CYCLASE1 – Cyclase-like protein 1 in Arabidopsis thaliana [Q93V74]

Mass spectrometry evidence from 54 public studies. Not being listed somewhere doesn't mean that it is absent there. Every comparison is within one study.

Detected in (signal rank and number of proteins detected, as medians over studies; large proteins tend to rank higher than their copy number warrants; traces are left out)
  dry seed | no. 400 of 2800 (1 study)
  cultured cells | no. 770 of 5100 (2 studies, 730 to 810)
  seed | no. 470 of 1400 (3 studies, 320 to 910)
  leaf epidermis (Arabidopsis thaliana with Fusarium graminearum) | no. 970 of 3600 (1 study)
  root | no. 1200 of 4800 (7 studies, 280 to 2300)
  leaf epidermis | no. 1100 of 3700 (1 study)
  whole plant | no. 1500 of 4600 (5 studies, 1100 to 2000)
  seedling | no. 1300 of 3800 (13 studies, middle half 1000 to 1600)
  leaf | no. 1300 of 2900 (8 studies, middle half 860 to 1400)
  shoot | no. 2000 of 5200 (4 studies, 380 to 2400)
  cell suspension culture | no. 2100 of 4800 (1 study)
  seedling (Arabidopsis thaliana with Actinacidiphila cocklensis) | no. 1600 of 2400 (1 study)
  seedling (Arabidopsis thaliana with Actinacidiphila bryophytorum) | no. 1600 of 2400 (1 study)
  rosette | no. 2000 of 3800 (3 studies, 1500 to 2500)

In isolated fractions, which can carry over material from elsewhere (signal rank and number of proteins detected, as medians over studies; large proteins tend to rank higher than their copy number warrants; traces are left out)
  leaf apoplast, apoplastic fluid (Arabidopsis thaliana with Albugo laibachii) | no. 100 of 2000 (1 study)
  leaf apoplast, apoplastic fluid (Arabidopsis thaliana with Albugo candida) | no. 110 of 2000 (1 study)
  seed, polysomes | no. 310 of 6400 (1 study)
  leaf apoplast, apoplastic fluid | no. 180 of 1400 (2 studies, 160 to 200)
  leaf, apoplastic fluid | no. 180 of 1300 (1 study)
  seed, monosomes | no. 700 of 6300 (1 study)
  hypocotyl, cytosol | no. 550 of 2900 (1 study)
  leaf, cell wall | no. 550 of 2300 (1 study)

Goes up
  hypk-3 mutant vs wild type — leaves of Arabidopsis thaliana plants — 1.8-fold (n=3)
  amiNAA10 knockdown vs wild type — leaves of Arabidopsis thaliana — 2.2-fold (n=3)
  pNHP1 line vs wild type — leaves of 28-day-old Arabidopsis thaliana plants — 1.9-fold (n=3)
  pNHP2 line vs wild type — leaves of 28-day-old Arabidopsis thaliana plants — 2.2-fold (n=3)
  8 h high light vs normal light — leaves of 5-week-old Arabidopsis thaliana Col-0 plants — 2.4-fold (n=4)
  Cvi-0 vs Col-0, imbibed seeds, monosomal fraction — seeds of Arabidopsis thaliana accession Cvi-0 vs seeds of Arabidopsis thaliana accession Col-0 — 3.1-fold (n=3)
  bpg2 mutant with heterozygous uS10c deletion vs wild type — 3-day-old Arabidopsis thaliana seedlings — 5.6-fold (n=3)
  150 mM NaCl for 2 days vs untreated, in Col-0 — seedlings of Arabidopsis thaliana Col-0 — 3-fold (n=3)
  snap33-1 mutant vs wild type — 12-day-old Arabidopsis thaliana seedlings — 1.5-fold (n=3)
  var1-1 mutant vs wild type, under cold stress at 12 °C — whole Arabidopsis thaliana plants — 6.8-fold (n=3)
  carbon starvation vs control with carbon — Arabidopsis thaliana Col-0 plants — 2.3-fold (n=4)
  nitrogen starvation vs control with nitrogen — Arabidopsis thaliana Col-0 plants — 2.2-fold (n=4)
  carbon starvation vs control with carbon, in atg5 knockout — Arabidopsis thaliana plants — 2.1-fold (n=4)
  nitrogen starvation vs control with nitrogen, in atg5 knockout — Arabidopsis thaliana plants — 2.5-fold (n=4); this study has 4 more such comparisons

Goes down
  10 mM KNO3 vs 1 mM KNO3, in Col-0 wild type — roots of 11-day-old Arabidopsis thaliana seedlings — 1.7-fold (n=4)
  10 mM KNO3 vs 1 mM KNO3, in nlp7 mutant — roots of 11-day-old Arabidopsis thaliana seedlings — 1.7-fold (n=4)
  10 mM KNO3 vs 1 mM KNO3, in anac mutant — roots of 11-day-old Arabidopsis thaliana seedlings — 1.8-fold (n=3)
  48 h vs 26 h after imbibition — seeds of Arabidopsis thaliana Col-0 — 2.1-fold (n=3)
  72 h vs 48 h after imbibition — seeds of Arabidopsis thaliana Col-0 — 1.7-fold (n=3)